# Saccharomyces cerevisiae HIS4 Histidine biosynthesis trifunctional protein

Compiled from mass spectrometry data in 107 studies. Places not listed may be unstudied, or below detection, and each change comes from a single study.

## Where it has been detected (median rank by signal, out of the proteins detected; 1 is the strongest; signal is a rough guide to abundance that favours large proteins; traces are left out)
  cultured cells | #210 of 2800 (97 studies, middle half 150 to 400)
  meiotic cells | #400 of 2600 (1 study)
  colonies | #460 of 2500 (1 study)

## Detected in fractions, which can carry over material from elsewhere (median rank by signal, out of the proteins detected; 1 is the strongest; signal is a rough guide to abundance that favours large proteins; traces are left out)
  cultured cells, soluble fraction | #180 of 1800 (3 studies, 95 to 390)
  cultured cells, cytosol | #250 of 2600 (1 study)
  cultured cells, insoluble fraction | #320 of 3300 (1 study)
  cultured cells, polysome fraction F4 | #210 of 810 (1 study)
  cultured cells, monosome fraction F1 | #240 of 1000 (1 study)
  cultured cells, vacuoles | #260 of 1200 (2 studies, 250 to 260)
  cultured cells, polysome fraction F2 (disomes) | #230 of 920 (1 study)
  cultured cells, chromatin | #520 of 4300 (2 studies, 350 to 700)
  cultured cells, polysome fraction F3 | #240 of 840 (1 study)
  cultured cells, mitochondria | #670 of 4100 (1 study)
  cultured cells, nucleus | #710 of 3400 (1 study)
  cultured cells, 24,000 g pellet | #730 of 3400 (1 study)
  cultured cells, 12,000 g pellet | #780 of 3600 (1 study)
  cultured cells, 1,000 g pellet | #910 of 3900 (1 study)
  cultured cells, 3,000 g pellet | #910 of 3900 (1 study)
  cultured cells, 6,000 g pellet | #990 of 4000 (1 study)

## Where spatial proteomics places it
  cytosol | yeast cells

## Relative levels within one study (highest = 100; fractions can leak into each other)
  fractions of cultured cells: whole 100, crude membranes 17, carbonate-washed membranes 13, ER membranes, Rtn1 immunoisolation 10
  fractions of cultured cells: 100 kDa filter retentate 100, 50 kDa filter retentate 49, 30 kDa filter retentate 5
  fractions of cultured cells: cytosol 100, 3,000 g pellet 24, 1,000 g pellet 23, 12,000 g pellet 19, down to 78,000 g pellet 7

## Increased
  24 h vs start of fermentation — Saccharomyces cerevisiae yeast cells in beer fermentation — 4.9-fold (n=2)
  46 °C for 30 min vs 25 °C — soluble fraction of Saccharomyces cerevisiae cultures — 1.6-fold (n=3)
  nitrogen limitation (C/N 50) vs carbon limitation — Saccharomyces cerevisiae chemostat cultures at dilution rate 0.2 per hour — 2-fold (n=2)
  nitrogen limitation (C/N 115) vs carbon limitation — Saccharomyces cerevisiae chemostat cultures at dilution rate 0.2 per hour — 2.3-fold (n=2)
  tryptophan-lacking vs tryptophan-containing medium, both in hydroxyurea — ymr1∆ inp53∆ mutant Saccharomyces cerevisiae cells — 3-fold (n=3)
  37 °C for 60 min vs 25 °C, Hsf1-depleted Msn2/4-deleted cells — Saccharomyces cerevisiae cells — 3.3-fold (n=3)
  Hsf1 depletion with Msn2/Msn4 deletion vs wild type, at 37 °C for 60 min — Saccharomyces cerevisiae cells — 3.1-fold (n=3)
  Hsf1 depletion with Msn2/Msn4 deletion vs control strain, at 37 °C for 30 min — Saccharomyces cerevisiae anchor-away strain cells — 1.7-fold (n=3)
  HARS V133F vs wild-type HARS — humanized Saccharomyces cerevisiae cells expressing human HARS — 3-fold (n=3)
  desiccated and rehydrated soluble fraction vs total lysate — clarified lysate of Saccharomyces cerevisiae BY4742 cells from log-phase culture — 1.8-fold (n=3)

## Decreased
  tunicamycin (4 h) vs untreated — wild-type Saccharomyces cerevisiae cells grown in SCD medium — 2.1-fold (n=4)
  NatA knockout vs wild type, both grown on glycerol — BY4741 yeast cells — 1.6-fold (n=3)
  atg13 pho81 double deletion vs wild type, both under nitrogen starvation — Saccharomyces cerevisiae W303-derived yeast cells — 1.5-fold (n=3)
  8 mM DTT (2 h) vs untreated — whole-cell homogenate of Saccharomyces cerevisiae (strain SSY122) cells grown in SCD medium — 1.6-fold (n=3)
  2 ug/ml tunicamycin (3 h) vs untreated — whole-cell homogenate of Saccharomyces cerevisiae (strain SSY122) cells grown in SCD medium — 1.9-fold (n=3)
  ethanol vs glucose as carbon source, wild type — Saccharomyces cerevisiae cells — 2-fold (n=4)
  strain YSy764 vs wild-type BY4741, both in SCG medium — Saccharomyces cerevisiae cells — 1.8-fold (n=3)

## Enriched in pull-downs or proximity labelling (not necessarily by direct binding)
  ALFA-tagged Lcb1 lacking transmembrane helix 1 pull-down vs untagged control pull-down — anti-ALFA pull-downs from Saccharomyces cerevisiae cells — 2.2-fold (n=3)

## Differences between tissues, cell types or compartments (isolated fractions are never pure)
  pellet vs supernatant fraction, unstressed — high-speed sedimentation fractions of cross-linked lysate of Saccharomyces cerevisiae cells expressing Myc-tagged Tpk3 — 38-fold lower (n=3)
  Elo3-isolated ER membranes vs whole cell lysate — Saccharomyces cerevisiae cells expressing Elo3 bait grown in SCD complete medium — 4-fold lower (n=3)
  Rtn1-isolated ER membranes vs whole cell lysate — Saccharomyces cerevisiae cells expressing Rtn1 bait grown in SCD complete medium — 3.7-fold lower (n=3)